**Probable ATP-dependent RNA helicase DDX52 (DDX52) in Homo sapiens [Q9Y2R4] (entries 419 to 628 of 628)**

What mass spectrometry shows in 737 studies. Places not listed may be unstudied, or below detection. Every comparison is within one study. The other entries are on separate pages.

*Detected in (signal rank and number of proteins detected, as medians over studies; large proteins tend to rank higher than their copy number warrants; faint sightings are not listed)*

lentoid bodies — #5600 of 8700 (1 study)

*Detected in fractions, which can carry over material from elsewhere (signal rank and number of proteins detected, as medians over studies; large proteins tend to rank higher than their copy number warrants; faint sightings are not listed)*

H1299 cells, nuclear inclusions — #320 of 3300 (1 study)
HCT116 cells, nucleus — #420 of 2700 (3 studies, 240 to 700)
HEK293 cells, polysome fractions 9-10 — #440 of 2900 (1 study)
HCT116 cells, nucleoli — #260 of 970 (1 study)
U2OS cells, chromatin — #520 of 3600 (2 studies, 420 to 620)
Huh7 cells, nucleus — #640 of 4200 (1 study)
HEK293 cells, Sarkosyl-soluble fraction — #600 of 3300 (1 study)
HL-60 cells, nucleus — #390 of 1300 (1 study)
foreskin fibroblasts, nucleus — #780 of 4500 (1 study)
HAP1 cells, nucleus — #610 of 2400 (1 study)
ARH-77 cells, cell surface — #680 of 2500 (1 study)
HEK293 cells, polysome fractions 11-20 — #650 of 2300 (1 study)
U2OS cells, nucleus — #760 of 3100 (1 study)
HEK293 cells, chromatin — #930 of 4500 (1 study)
AMO-1 cells, cell surface — #820 of 3400 (1 study)
naive pluripotent stem cells, chromatin — #1100 of 5600 (1 study)
HEK293 cells, nucleoplasm — #830 of 3400 (1 study)
iPSC-derived cardiac fibroblast matrix, decellularized extracellular matrix — #1100 of 5700 (1 study)
RPE1 cells, chromatin — #1000 of 4600 (1 study)
HEK293F cells, nucleus — #1100 of 5100 (1 study)
fibroblasts, nucleus — #1300 of 6600 (1 study)
fibroblasts, nucleus (Homo sapiens with Murine respirovirus) — #1400 of 6600 (1 study)
NGP cells, plasma membrane — #1400 of 5500 (1 study)
IMR-90 cells, insoluble fraction — #1700 of 7300 (1 study)

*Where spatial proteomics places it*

nucleus — U2OS cells, NCI-H1975 cells, NCI-H2009 cells, NCI-H727 cells, Flp-In 293 cells, iNeurons
nucleus, including nucleolus — HCC827 cells, MCF7 cells, NCI-H322 cells, U251 cells

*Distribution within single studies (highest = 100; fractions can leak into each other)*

biliary tract cancer cell lines 100, pleura cancer cell lines 83, liver cancer cell lines 77, soft tissue cancer cell lines 71, down to kidney cancer cell lines 41
CAL-51 cells 100, HCC38 cells 75, SUM149PT cells 74, T47D cells 72, down to HCC1419 cells 52
HCC1599 cells 100, HCC2157 cells 82, MDA-MB-231 cells 72, MDA-MB-468 cells 65, down to HCC1937 cells 58
induced pluripotent stem cells 100, embryoid bodies 79, foreskin fibroblasts 40
embryonic stem cells 100, embryoid bodies 71, foreskin fibroblasts 49
embryonic stem cells 100, embryoid bodies 65, foreskin fibroblasts 45
KOPN-8 cells cell surface 100, BV-173 cells cell surface 92, RS4;11 cells cell surface 70, BEL-1 cells cell surface 70, down to TOM-1 cells cell surface 22
Kasumi-1 cells 100, PLB-985 cells 94, HEL92.1.7 cells 92, HL-60 cells 84, down to ML-2 cells 40
KYSE-270 cells 100, SU.86.86 cells 90, COR-L24 cells 31, TT cells 25
induced pluripotent stem cells 100, iPSC-derived endothelial cells 25, HUVEC 24
HCT116 cells 100, HEK293T cells 74, U2OS cells 70, RPE1 cells 48
HuH-1 cells 100, HuH-6 cells 92, PLC/PRF/5 cells 75, HepG2 cells 72, down to SNU-387 cells 14
NCI-H2030 cells 100, K562 cells 99, Jurkat cells 89, A431 cells 84, down to MCF7 cells 38
Panc 10.05 cells 100, MIA PaCa-2 cells 80, AsPC-1 cells 80, HPAC cells 54, down to SW1990 cells 46
HuH-1 cells 100, Huh-6 cells 91, PLC/PRF/5 cells 75, HepG2 cells 71, down to SNU-387 cells 13
GIN28 cells 100, GIN8 cells 72, astrocytes 70, GIN31 cells 36

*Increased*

CR-1-31-B (10 nM, 36 h) vs DMSO [human A375 melanoma cells]: 1.5x (n=4)
CR-1-31-B (10 nM, 36 h) vs DMSO [BRAF-inhibitor-resistant human A375R melanoma cells selected with PLX4032]: 1.7x (n=4)
PRDX6 knockdown vs control siRNA [human A549 lung carcinoma cells]: 1.5x (n=3)
EBV infection (2 days) vs uninfected [primary B cells isolated from human peripheral blood and cultured]: 1.7x (n=3)
EBV infection (4 days) vs uninfected [primary B cells isolated from human peripheral blood and cultured]: 2.1x (n=3)
EBV infection (7 days) vs uninfected [primary B cells isolated from human peripheral blood and cultured]: 1.8x (n=3)
EBV infection (14 days) vs uninfected [primary B cells isolated from human peripheral blood and cultured]: 1.5x (n=3)
EBV infection (28 days) vs uninfected [primary B cells isolated from human peripheral blood and cultured]: 1.4x (n=3)
toxic epidermal necrolysis vs healthy skin [pan-cytokeratin-positive keratinocytes laser-microdissected from FFPE skin biopsies of people]: 1.6x (n=5)
STIL vs FOXJ1-negative epithelium [laser-microdissected epithelial cells from human fallopian tube lesions and high-grade serous carcinoma]: 1.5x (n=8)
invasive carcinoma vs FOXJ1-negative epithelium [laser-microdissected epithelial cells from human fallopian tube lesions and high-grade serous carcinoma]: 2.2x (n=6)
gefitinib-resistant HCC827/GR vs parental HCC827 [human HCC827 lung adenocarcinoma cells]: 2.1x (n=3)
heat shock vs control [crude chromatin fraction of human HEK293 cells]: 2.7x (n=3)
heat shock followed by recovery vs control [crude chromatin fraction of human HEK293 cells]: 2.7x (n=3)
cPDS vs untreated [human HEK293T cells]: 1.8x (n=5)
HCMV infection (72 h) vs mock, in wild-type cells [human HFF-1 foreskin fibroblasts]: 2.3x (n=4)
HCMV infection (48 h) vs mock, in ZAP knockout cells [human HFF-1 foreskin fibroblasts]: 2.2x (n=4)
HCMV infection (72 h) vs mock, in ZAP knockout cells [human HFF-1 foreskin fibroblasts]: 1.9x (n=4)
poliovirus (4 h) vs mock [polysomes isolated from human Huh7 cells]: 2x (n=3)
iPSC 201B7 vs parental dermal fibroblasts [human induced pluripotent stem cells 201B7 vs human dermal fibroblasts HDF1388 in culture]: 3.4x (n=3)
day 7 of differentiation vs day 0 iPSCs [human Ff-I01 iPSCs differentiated into hepatocyte-like cells in 2D culture]: 1.7x (n=3)
day 9 of differentiation vs day 0 iPSCs [human Ff-I01 iPSCs differentiated into hepatocyte-like cells in 2D culture]: 2x (n=3)
day 11 of differentiation vs day 0 iPSCs [human Ff-I01 iPSCs differentiated into hepatocyte-like cells in 2D culture]: 1.9x (n=3)
ALKAL2 with lorlatinib vs ALKAL2 alone, 24 h [human NB1 neuroblastoma cells]: 1.5x (n=2)
signet ring carcinoma cells vs non-cancerous epithelial cells [laser-microdissected cells from formalin-fixed prostate tissue of a patient with signet ring cell carcinoma]: 2.9x (n=3)
chronic vs acute stimulation at day 6 [in vitro stimulated primary human T cells]: 2x (n=3)

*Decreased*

PeS-9 (4 µM, 48 h) vs DMSO vehicle [human 22Rv1 prostate cancer cells]: 1.6x (n=3)
osteogenic induction for 14 days vs growth medium (day 0), mock control cells [human ASC/TERT1 adipose-derived mesenchymal stem cells carrying an empty vector]: 1.5x (n=3)
cortical organoids (IDMA medium) vs undifferentiated iPSCs [10-week cortical organoids differentiated from human induced pluripotent stem cells vs human induced pluripotent stem cells (UCLiOO017-A-1 line)]: 17x (n=3)
14 days of differentiation (PBS) vs undifferentiated [human neural stem cells differentiated in culture for 14 days vs human neural stem cells in culture]: 2.4x (n=3)
embryoid body differentiation vs undifferentiated stem cells [embryoid bodies differentiated from human H9 embryonic stem cells vs human H9 embryonic stem cells]: 1.4x (n=3)
embryoid body differentiation vs undifferentiated stem cells [embryoid bodies differentiated from human HS980 embryonic stem cells vs human HS980 embryonic stem cells]: 1.6x (n=3)
polychromatophilic stage vs late basophilic stage [FACS-sorted erythroid cells from in vitro differentiation of human CD34+ hematopoietic stem and progenitor cells]: 1.5x (n=4)
doxycycline induction of GFP-TDP-43 wild type vs uninduced [human HEK-293 cells with a doxycycline-inducible GFP-TDP-43 wild type transgene]: 1.6x (n=4)
ATPAF1, ATPAF2 and FMC1 triple knockout vs wild type [mitoplasts from human HEK293 cells]: 1.8x (n=2)
chronic heat stress 39 °C for 4 days vs 37 °C, wild type [human HEK293T cells]: 1.6x (n=3)
chronic heat stress 39 °C for 4 days vs 37 °C, Hsp90α knockout [human HEK293T cells]: 2.2x (n=3)
chronic heat stress 39 °C for 4 days vs 37 °C, Hsp90β knockout [human HEK293T cells]: 1.8x (n=3)
14 days on 3D PDMS scaffolds vs day 0 [CD34-positive hematopoietic stem cells from mobilized peripheral blood of healthy donors, expanded in vitro]: 1.5x (n=4)
day 12 of hepatogenic differentiation vs day 0 undifferentiated [human induced pluripotent stem cells undergoing hepatogenic differentiation]: 4.3x (n=4)
MVA infection (8 h) vs mock-infected [human HFFF-TERT telomerase-immortalised foreskin fibroblasts]: 1.4x (n=2)
miR-940 overexpression vs control pre-miR transfection [human HT-1080 fibrosarcoma cells]: 1.8x (n=4)
Zika virus infection vs mock, in empty-vector control cells [human Huh7.5 hepatoma cells transduced with lentivirus]: 1.7x (n=4)
day 7 vs day 0 of differentiation [human imBMEP-A immortalized bone marrow erythroid progenitor cells]: 3.1x (n=8)
DMAG-17 (3 days) vs untreated [proliferative early-passage human IMR90 lung fibroblasts]: 2x (n=3)
induced hepatocytes vs iPSCs, both control [induced hepatocytes differentiated from human iPSCs in culture vs human induced pluripotent stem cells]: 2.1x (n=5)
Ngn2-induced neurons (18 days) vs hiPSCs [human hiPSC-derived Ngn2-induced neurons vs human hiPSCs]: 190x (n=2)
differentiation time point 10 vs time point 1 [human iPSC-derived NGN2-induced glutamatergic neurons]: 4x (n=2)
day 1 vs day 0 of neuronal differentiation [H9 human embryonic stem cells differentiating into induced neurons by NGN2 induction]: 1.5x (n=2)
day 2 vs day 0 of neuronal differentiation [H9 human embryonic stem cells differentiating into induced neurons by NGN2 induction]: 2.1x (n=2)
day 4 vs day 0 of neuronal differentiation [H9 human embryonic stem cells differentiating into induced neurons by NGN2 induction]: 2.4x (n=2)
day 6 vs day 0 of neuronal differentiation [H9 human embryonic stem cells differentiating into induced neurons by NGN2 induction]: 2.4x (n=2); this study has 3 more such comparisons
day 40 neurons vs undifferentiated iPSCs [human iPSC-derived NGN2-induced glial-free excitatory neurons (igNeurons) differentiated from iPSCs]: quantified only in iPSC day 0 (n=3)
day 7 of neuronal induction vs undifferentiated iPSCs [human iPSC-derived cells carrying doxycycline-inducible NGN2, cultured feeder-free]: 2.1x (n=3)
day 14 of neuronal induction vs undifferentiated iPSCs [human iPSC-derived cells carrying doxycycline-inducible NGN2, cultured feeder-free]: 1.9x (n=3)
day 60 vs day 5 of maturation, wild type [human iPSC-derived cardiomyocytes]: 22x (n=3)
day 60 vs day 5 of maturation, cTnC D65A mutant [human iPSC-derived cardiomyocytes]: 6.9x (n=3)
iPSC-derived endothelial cells (day 21) vs undifferentiated iPSCs [human iPSC-derived endothelial cells vs human induced pluripotent stem cells]: 3.6x (n=3)
day 17 of differentiation vs day 0 [human induced pluripotent stem cells differentiated into keratinocytes in culture]: 3.7x (n=5)
day 7 of neuronal differentiation vs undifferentiated iPSCs [human KOLF2.1J iPSCs differentiated into neurons in culture]: 1.8x (n=5)
day 10 of neuronal differentiation vs undifferentiated iPSCs [human KOLF2.1J iPSCs differentiated into neurons in culture]: 2.7x (n=5)
day 14 of neuronal differentiation vs undifferentiated iPSCs [human KOLF2.1J iPSCs differentiated into neurons in culture]: 3.2x (n=5)
day 21 of neuronal differentiation vs undifferentiated iPSCs [human KOLF2.1J iPSCs differentiated into neurons in culture]: 3.1x (n=5)
day 28 of neuronal differentiation vs undifferentiated iPSCs [human KOLF2.1J iPSCs differentiated into neurons in culture]: 4.4x (n=5)
day 3 vs day 0 of doxycycline-induced NGN3 differentiation [human NGN3-inducible iPSC-derived neurons (NGN3m line) differentiated in culture]: 1.6x (n=3)
day 5 vs day 0 of doxycycline-induced NGN3 differentiation [human NGN3-inducible iPSC-derived neurons (NGN3m line) differentiated in culture]: 1.5x (n=3)
apical-out suspension culture vs Matrigel culture, both in differentiation medium for 6 days [human jejunal enteroids derived from adult stem cells]: 3x (n=4)
ATP6V1E1 knockdown vs non-targeting control [lysosomes isolated by Lyso-IP from human K562 CRISPRi cells (total lysosomal extract)]: 1.8x (n=3)
hepatocellular carcinoma tumor vs adjacent non-tumor tissue [liver tissue from patients with hepatocellular carcinoma]: 6.2x (n=124)
MALAT1 knockdown vs negative control [human LM3 hepatocellular carcinoma cells]: 1.8x (n=3)
10 nM R1881 vs ethanol vehicle [human LNCaP cells grown in charcoal-stripped serum medium]: 1.6x (n=3)
day 15 of differentiation vs day 0, wild type [human LUHMES cells differentiated towards neurons in culture]: 3.6x (n=3)
TGF-β1 (10 days) vs untreated [human MCF10A cells]: 1.6x (n=2)
co-culture with neural progenitor cells vs spheroids alone [human MCF-7 breast cancer cells FACS-sorted from 3D spheroids]: 1.7x (n=4)
long-term estrogen-deprived (LTED) vs parental, both serum-starved and unstimulated [human MCF7 breast cancer cells]: 1.6x (n=3)
palbociclib (7 days) vs DMSO, in serum-containing medium [human MDA-MB-231 breast cancer cells]: 3.2x (n=2)
palbociclib (7 days) vs DMSO, serum-free medium for the last 24 h [human MDA-MB-231 breast cancer cells]: 2.2x (n=3)
ONECUT2 induction with doxycycline vs uninduced [human NCI-H510 small cell lung cancer cells with doxycycline-inducible ONECUT2]: 1.6x (n=4)
radioresistant OE33R vs parental radiosensitive OE33P [human OE33 oesophageal adenocarcinoma cells]: 1.8x (n=4)
wheldone (1 µM, 24 h) vs DMSO [human OV231 ovarian cancer cells]: 2.3x (n=3)
wheldone (1 µM, 24 h) vs DMSO [human OV81.2 ovarian cancer cells]: 1.9x (n=3)
500 nM brequinar (24 h) vs DMSO [human PaTu-8902 pancreatic cancer cells]: 1.6x (n=3)
5 uM brequinar (24 h) vs DMSO [human PaTu-8902 pancreatic cancer cells]: 3.2x (n=3)
500 nM brequinar (7 days) vs DMSO [human PaTu-8902 pancreatic cancer cells]: 3.2x (n=3)
5 uM brequinar (7 days) vs DMSO [human PaTu-8902 pancreatic cancer cells]: 4.1x (n=3)
5 uM brequinar (24 h) vs DMSO [human PaTu-8988T pancreatic cancer cells]: 3.2x (n=3)
day 3 vs day 0 of neuronal induction, 2D culture [human ReNcell neural stem cells differentiated into neurons]: 1.7x (n=2)
day 8 vs day 0 of neuronal induction, 2D culture [human ReNcell neural stem cells differentiated into neurons]: 2.2x (n=2)
day 18 vs day 0 of neuronal induction, 2D culture [human ReNcell neural stem cells differentiated into neurons]: 2.1x (n=2)
differentiated vs undifferentiated, wild type [human SH-SY5Y neuroblastoma cells]: 1.8x (n=3)
Semliki Forest virus infection vs mock [human THP-1 cells]: 1.7x (n=4)
MVA infection (12 h) vs mock-infected (12 h) [PMA-differentiated human THP-1 macrophages]: 1.6x (n=2)
MVA infection with cytosine arabinoside (12 h) vs mock-infected (12 h) [PMA-differentiated human THP-1 macrophages]: 1.7x (n=2)
aging vs control [human WI-38 fibroblast cells]: 1.9x

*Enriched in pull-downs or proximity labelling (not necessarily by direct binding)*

BRD9-TurboID vs mCherry-TurboID control [streptavidin pull-downs of biotinylated proteins from human A549 cells expressing BRD9-TurboID vs streptavidin pull-downs of biotinylated proteins from human A549 cells expressing mCherry-TurboID]: 2.4x (n=3)
guanidine-extracted ECM-enriched fraction vs tissue lysis buffer soluble fraction [engineered vascular tissues (fibrin-based 3D hydrogels) from primary human aortic smooth muscle cells, deglycosylated]: 4.9x (n=7)
UXT BioID vs EGFP BioID, with FBS [streptavidin pull-downs of BioID-labelled proteins from human Flp-In T-REx 293 cells]: 2.1x (n=3)
UXT BioID vs EGFP BioID, starvation [streptavidin pull-downs of BioID-labelled proteins from human Flp-In T-REx 293 cells]: 2.1x (n=3)
ADAR1 p110 wild-type bait vs GFP control bait, no interferon [tagged-bait pull-downs from human Flp-In T-REx 293 cells]: 26x (n=3)
ADAR1 p150 wild-type bait vs GFP control bait, no interferon [tagged-bait pull-downs from human Flp-In T-REx 293 cells]: 10x (n=2)
SRBD1-HA pull-down vs parental cells without HA tag [anti-HA pull-downs from formaldehyde-crosslinked human HAP1 cells]: quantified only in SRBD1-HA bait (n=4)
DDX5 IP vs IgG IP, mock-infected [anti-DDX5 immunoprecipitates from human HCT116 cells]: quantified only in Mock DDX5 (n=2)
DDX5 IP vs IgG IP, SINV-infected [anti-DDX5 immunoprecipitates from human HCT116 cells]: quantified only in SINV DDX5 (n=3)
anti-IGF2BP3 pull-down vs control IgG, DMSO vehicle [anti-IGF2BP3 or control IgG immunoprecipitates from human HCT116 cells]: quantified only in IGF2BP3 DMSO (n=3)
anti-IGF2BP3 pull-down with RNase wash vs control IgG, DMSO vehicle [anti-IGF2BP3 or control IgG immunoprecipitates from human HCT116 cells]: quantified only in IGF2BP3 DMSO RNase (n=3)
RPS3A-GFP pull-down vs untagged control [anti-GFP pull-downs from human HCT116 cells]: 2.6x (n=3)
TSR1-GFP pull-down vs untagged control [anti-GFP pull-downs from human HCT116 cells]: 3.9x (n=3)
RPN11-tag pull-down vs untagged wild-type control, both crosslinked [streptavidin pull-downs from human HCT116 cells]: quantified only in RPN11 bait (n=2)
wild-type FUBI-eS30-StHA pull-down vs HASt-GFP pull-down [StrepTactin pull-downs from human HEK293 Flp-In T-REx cells]: quantified only in FUBI-eS30 WT (n=3)
G73,74A FUBI-eS30-StHA pull-down vs HASt-GFP pull-down [StrepTactin pull-downs from human HEK293 Flp-In T-REx cells]: quantified only in G73,74A mutant (n=3)
G74V FUBI-eS30-StHA pull-down vs HASt-GFP pull-down [StrepTactin pull-downs from human HEK293 Flp-In T-REx cells]: quantified only in G74V mutant (n=3)
full-length RNPS1-TurboID vs NLS-TurboID control [streptavidin pull-downs of biotinylated proteins from human HEK293 Flp-In T-REx cells expressing FLAG-TurboID constructs]: quantified only in RNPS1 full-length (n=4)
full-length RNPS1-UltraID vs NLS-UltraID control [streptavidin pull-downs of biotinylated proteins from human HEK293 Flp-In T-REx cells expressing Myc-UltraID constructs]: quantified only in RNPS1 full-length (n=4)
KAT6A wild-type pull-down vs GFP alone [anti-FLAG pull-downs from human HEK293 cells stably expressing FLAG-HA-tagged proteins]: quantified only in KAT6A wild-type (n=2)
KAT6A WH1 KQ-AA mutant pull-down vs GFP alone [anti-FLAG pull-downs from human HEK293 cells stably expressing FLAG-HA-tagged proteins]: quantified only in KAT6A WH1 mutant (n=3)
Flag-GNL3 pull-down vs Flag vector control pull-down [anti-Flag pull-downs from human HEK293 cells stably expressing Flag vector or Flag-GNL3]: quantified only in Flag-GNL3 (n=3)
YAP1 antibody IP in parental cells vs YAP1 antibody IP in YAP1 knockout cells [endogenous immunopurifications from human HEK293A cells]: quantified only in YAP1 IP (n=3)
BmTyr with Cu labeling vs untransfected [human HEK293T cells, nucleus proximity-labeling samples]: quantified only in BmTyr Cu (n=3)
P525L eGFP-FUS co-IP vs FLAG-eGFP control co-IP [anti-GFP co-IPs from human HEK293T cells expressing eGFP-tagged proteins]: quantified only in P525L FUS (n=3)
3xFLAG-PDCD11 pull-down vs empty FLAG vector, with non-targeting siRNA [anti-FLAG pull-downs from human HEK293T cells]: quantified only in PDCD11 siCTRL (n=3)
ZBTB11-GFP pull-down vs GFP alone [anti-GFP chromatin pull-downs from human HEK293T cells with doxycycline-induced GFP-tagged protein]: quantified only in ZBTB11-GFP (n=2)
ZBTB7A-GFP pull-down vs GFP alone [anti-GFP chromatin pull-downs from human HEK293T cells with doxycycline-induced GFP-tagged protein]: quantified only in ZBTB7A-GFP (n=2)
CEP70 CC1-2 fragment pull-down vs RAF1 control pull-down [anti-FLAG pull-downs from human HEK293T cells transfected with N-terminal Strep-Flag-tagged constructs]: quantified only in CEP70 CC1-2 (n=6)
FLAG-SpCas9 wild type pull-down vs FLAG empty vector [anti-FLAG pull-downs from human HEK293T cells]: quantified only in Cas9 WT (n=3)
POU5F1B-HA pull-down vs GFP control [anti-HA pull-downs from human HT29 colorectal cancer cells with doxycycline-induced transgene]: quantified only in HT29 POU5F1B (n=3)
His-VHHp62 pull-down vs beads without VHHp62 [anti-His magnetic bead pull-downs from lysates of human Huh7 cells]: 3x (n=3)
MBD3-3xFLAG pull-down vs untagged control pull-down [anti-FLAG pull-downs from nuclear extract of human induced pluripotent stem cells]: quantified only in MBD3-FLAG (n=3)
anti-DCAF1 pull-down vs IgG pull-down, VPR08 (300)-treated cells [immunoprecipitates from human JJN3 myeloma cells]: 2.1x (n=3)
MYB ChIP vs IgG ChIP, both dTAG-treated [ChIP pull-downs of crosslinked chromatin from human Jurkat cells]: quantified only in dTAG MYB (n=4)
AS25 monobody pull-down vs HA4 Y87A control monobody pull-down [streptavidin pull-downs with biotinylated monobodies from human K562 cell lysate]: 9.7x (n=3)
NDP52 IP vs control IP, both irradiated [human Group 3 medulloblastoma cells]: quantified only in NDP52 IP irradiated (n=3)
EVI1 IP vs IgG IP, in 4x PLDLS cells [anti-EVI1 immunoprecipitates from nuclear lysates of human MUTZ3 cells vs IgG control immunoprecipitates from nuclear lysates of human MUTZ3 cells]: 3x (n=3)
GFP-FAM111A wild type with doxycycline vs no doxycycline [GFP-Trap pull-downs from human U2OS cells with doxycycline-inducible GFP-FAM111 constructs]: 5.1x (n=3)
surface-biotinylated capture vs control capture, normoxia [streptavidin pull-downs from human U87MG glioma cells]: quantified only in Surface normoxia (n=3)
surface-biotinylated capture vs control capture, hypoxia [streptavidin pull-downs from human U87MG glioma cells]: quantified only in Surface hypoxia (n=3)
endocytosed biotinylated capture vs control capture, normoxia [streptavidin pull-downs from human U87MG glioma cells]: quantified only in Endocytosed normoxia (n=3)

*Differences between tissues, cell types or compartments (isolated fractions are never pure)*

nucleus vs cytosol, resting cells [Homo sapiens CD4+ T cells]: 9.5x higher (n=3)
nucleus vs cytoplasm in mock-infected cells [Homo sapiens cultured cells]: 140x higher (n=4)
fibroblasts vs embryonic stem cells [Homo sapiens]: 2.1x lower (n=3)
fibroblasts vs iPSCs [Homo sapiens]: 2.5x lower (n=3)
foreskin fibroblasts vs H9 embryonic stem cells [Homo sapiens]: 2x lower (n=3)
foreskin fibroblasts vs HS980 embryonic stem cells [Homo sapiens]: 2.2x lower (n=3)
nuclear vs cytoplasmic fraction, mock-infected [Homo sapiens foreskin fibroblasts]: 9.4x higher (n=3)
nuclear fraction vs cytoplasmic fraction [Homo sapiens HEK293F cells]: 9.4x higher (n=4)
HepG2 cells vs PH5CH hepatocytes [Homo sapiens]: 1.8x higher (n=3)
HLE cells vs PH5CH hepatocytes [Homo sapiens]: 1.6x higher (n=3)
HUVECs vs iPSCs [Homo sapiens]: 4x lower (n=3)
CD44-negative GLAST-negative oligodendrocyte-like cells vs CD44-positive GLAST-positive astrocyte-like cells [sorted cells of the IDH1-mutant astrocytoma-derived line LGG275 after growth factor withdrawal]: 1.6x higher (n=3)
nucleus vs whole cell input [human neural stem cells]: 1.7x higher (n=4)
nucleus vs cytosol [human neural stem cells]: 1.7x higher (n=4)
SCC-25 cells vs HSC-6 cells [Homo sapiens]: 2.2x lower (n=3)

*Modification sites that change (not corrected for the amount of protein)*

K131 acetylation (Q9Y2R4): HDAC3 knockout with catalytically inactive HDAC3 vs wild type [human HAP1 cells]: 1.7x higher (n=3)
K276 acetylation (Q9Y2R4): MS-275 (3 µM, 24 h) vs untreated [human HAP1 cells]: 1.7x higher (n=3)
K276 acetylation (Q9Y2R4): HDAC3 knockout with catalytically inactive HDAC3 vs wild type [human HAP1 cells]: 1.6x higher (n=3)
K521 acetylation (Q9Y2R4): HDAC3 knockout with catalytically inactive HDAC3 vs wild type [human HAP1 cells]: 1.6x higher (n=3)
K576 acetylation (Q9Y2R4): HDAC3 knockout with catalytically inactive HDAC3 vs wild type [human HAP1 cells]: 1.5x higher (n=3)
S22 phosphorylation (Q9Y2R4): 10% serum (10 min) vs untreated [human BT-474 cells]: 8.7x higher (n=4)
S22 phosphorylation (Q9Y2R4): 10% serum (10 min) vs untreated [human DLD-1 cells]: 4.9x higher (n=4)
S22 phosphorylation (Q9Y2R4): 10% serum (10 min) vs untreated [human HaCaT cells]: 7.3x higher (n=4)
S22 phosphorylation (Q9Y2R4): 10% serum (10 min) vs untreated [human MIA PaCa-2 cells]: 3.2x higher (n=4)
S22 phosphorylation (Q9Y2R4): cisplatin for 24 h vs untreated, V5-CT45 cells [human OVCAR5 ovarian cancer cells]: quantified only in CT45 untreated (n=4)
S22 phosphorylation (Q9Y2R4): USP7 inhibitor (2 h) vs untreated [human retinal pigment epithelial cells]: 1.5x higher (n=3)
S22 phosphorylation (Q9Y2R4): USP7 inhibitor (4 h) vs untreated [human retinal pigment epithelial cells]: 1.5x higher (n=2)
S22 phosphorylation (Q9Y2R4): okadaic acid vs untreated [human retinal pigment epithelial cells]: 1.7x higher (n=3)
S22 phosphorylation (Q9Y2R4): DYRK1B-SFB overexpression (doxycycline, 36 h) vs DYRK1B control line [human RPE1 epithelial cells]: 1.8x lower (n=2)
S22 phosphorylation (Q9Y2R4): DYRK1A(WT)-SFB overexpression vs parental [human RPE-1 retinal pigment epithelial cells]: 2.1x lower (n=4)
S22 phosphorylation (Q9Y2R4): kinase-dead DYRK1A(K188R)-SFB vs wild-type DYRK1A-SFB overexpression [human RPE-1 retinal pigment epithelial cells]: 2.7x higher (n=4)